## ptpn9a (Tyrosine-protein phosphatase non-receptor type 9) in Danio rerio

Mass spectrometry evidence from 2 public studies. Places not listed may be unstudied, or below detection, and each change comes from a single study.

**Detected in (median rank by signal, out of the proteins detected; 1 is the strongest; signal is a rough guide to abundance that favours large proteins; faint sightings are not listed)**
ventricle [no. 3000 of 5000 (1 study)]

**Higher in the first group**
zebrafish PAC2 embryonic cell line cultured cells | day 28 (late stationary phase) vs day 4 (early exponential phase) | 1.9x (n=3)
zebrafish PAC2 embryonic cell line cultured cells | day 18 (early stationary phase) vs day 7 (mid-exponential phase) | 1.6x (n=3)